== Galnt18 Polypeptide N-acetylgalactosaminyltransferase 18 in Mus musculus ==

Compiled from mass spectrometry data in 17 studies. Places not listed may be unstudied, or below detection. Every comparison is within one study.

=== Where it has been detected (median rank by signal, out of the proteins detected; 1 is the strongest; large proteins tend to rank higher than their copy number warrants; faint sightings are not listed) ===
* MIN6 cells — no. 940 of 8300 (1 study)
* cerebrospinal fluid — no. 1000 of 2100 (4 studies, 750 to 1800)
* cortical astrocytes — no. 3400 of 6500 (1 study)
* tenocytes — no. 3400 of 6200 (1 study)
* pancreatic islets — no. 4100 of 8400 (3 studies, 2900 to 5300)
* embryonic fibroblasts — no. 4000 of 7700 (2 studies, 3200 to 4800)
* lung — no. 5300 of 9400 (2 studies, 4400 to 6200)

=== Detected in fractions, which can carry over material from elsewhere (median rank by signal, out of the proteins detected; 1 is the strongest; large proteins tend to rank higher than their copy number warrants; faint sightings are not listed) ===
* lung, extracellular vesicles — no. 550 of 2600 (1 study)

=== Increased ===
* membrane fraction of bone marrow cells from INR leukemic mice co-cultured with bone marrow endothelial cells; Compound 27 Elovl1 inhibitor (7 days) vs vehicle: 3.1-fold (n=3)
* right ventricle of mice; Pkp2 conditional knockout vs control: 1.5-fold (n=5)

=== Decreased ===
* mouse embryonic fibroblasts and early iPSC colonies during reprogramming with Yamanaka factors; day 3 vs day 0 of reprogramming, CYLD-deficient: 4.2-fold (n=3)
* mouse MIN6 pancreatic beta-cells; Tmed6 knockdown vs control: 2-fold (n=4)
* pancreatic islets of female mice; beta-cell Vps41 knockout vs floxed control: 3.9-fold (n=3)